Drosophila melanogaster Cp190 – Centrosome-associated zinc finger protein Cp190

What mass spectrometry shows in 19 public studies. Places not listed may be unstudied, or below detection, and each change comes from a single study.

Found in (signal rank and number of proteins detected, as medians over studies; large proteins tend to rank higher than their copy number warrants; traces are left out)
  S2 cells (Drosophila melanogaster with Cricket paralysis virus)  rank 510 of 1400 (1 study)
  S2 cells  rank 510 of 1400 (1 study)
  head  rank 1100 of 4600 (4 studies, 230 to 2200)
  S2R+ cells  rank 1200 of 4200 (1 study)
  larva  rank 1600 of 5100 (2 studies, 800 to 2400)
  male accessory gland  rank 900 of 1600 (1 study)
  embryo  rank 990 of 1600 (1 study)
  whole body  rank 2000 of 4900 (2 studies, 1400 to 2500)
  midgut  rank 1400 of 2400 (1 study)
  prepupa  rank 2400 of 6900 (1 study)
  preblastoderm embryo extract  rank 1600 of 2500 (1 study)

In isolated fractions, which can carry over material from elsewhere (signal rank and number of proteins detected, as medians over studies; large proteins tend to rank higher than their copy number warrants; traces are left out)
  ovarian somatic cells, chromatin  rank 120 of 690 (1 study)
  embryo, nucleus  rank 390 of 3600 (1 study)
  L2-4 cells, chromatin  rank 760 of 3400 (1 study)
  Kc167 cells, nucleus  rank 790 of 3600 (1 study)

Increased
  dissected guts of adult female Drosophila melanogaster | P. entomophila infection (16 h) vs uninfected | 1.9× (n=5)

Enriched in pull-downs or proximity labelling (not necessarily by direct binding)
  nuclear extracts of Drosophila S2 cells | hangover-FLAG anti-FLAG IP vs untagged control anti-FLAG IP | 4.5× (n=3)
  nuclear extracts of Drosophila S2 cells | hangover-GFP anti-GFP IP vs untagged control anti-GFP IP | 6.3× (n=3)